**Vbp1 – Prefoldin subunit 3, Rattus norvegicus**

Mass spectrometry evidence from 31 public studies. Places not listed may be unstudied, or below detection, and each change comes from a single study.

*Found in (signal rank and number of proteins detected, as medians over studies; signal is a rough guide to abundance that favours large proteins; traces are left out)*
• cultured neuronal cells — rank 900 of 6300 (1 study)
• heart primordium — rank 1100 of 7200 (1 study)
• primitive heart tube — rank 1200 of 7100 (1 study)
• oligodendrocyte precursor cells — rank 910 of 3400 (1 study)
• INS-1 cells — rank 1300 of 4600 (1 study)
• nucleus accumbens — rank 1300 of 4600 (1 study)
• medial prefrontal cortex — rank 1400 of 4500 (1 study)
• PC12 cells — rank 1200 of 3600 (1 study)
• RCS cells — rank 1200 of 3400 (1 study)
• cardiomyocytes — rank 1400 of 4000 (3 studies, 1200 to 3200)
• hippocampus — rank 1700 of 5200 (6 studies, 1100 to 2100)
• brain — rank 1800 of 5700 (2 studies, 1300 to 2400)
• cortical neurons — rank 1400 of 3300 (2 studies, 1100 to 1800)
• cardiac fibroblasts — rank 1300 of 2800 (1 study)
• liver — rank 1800 of 4300 (2 studies, 1500 to 2200)
• spinal dorsal horn — rank 1200 of 1700 (1 study)
• astrocytes — rank 1800 of 3700 (1 study)
• INS-1E cells — rank 1500 of 2500 (1 study)
• heart — rank 2300 of 5500 (2 studies, 2100 to 2500)
• thymus — rank 2100 of 3800 (1 study)
• cerebellum molecular layer — rank 2500 of 5100 (1 study)
• frontal cortex — rank 2900 of 6700 (1 study)
• left ventricle — rank 2600 of 5400 (1 study)
• cerebellar white matter — rank 2500 of 4900 (1 study)
• right atrium — rank 2900 of 5700 (1 study)
• medial amygdala — rank 2600 of 4500 (1 study)
• right ventricle — rank 2800 of 5300 (1 study)
• left atrium — rank 3100 of 5600 (1 study)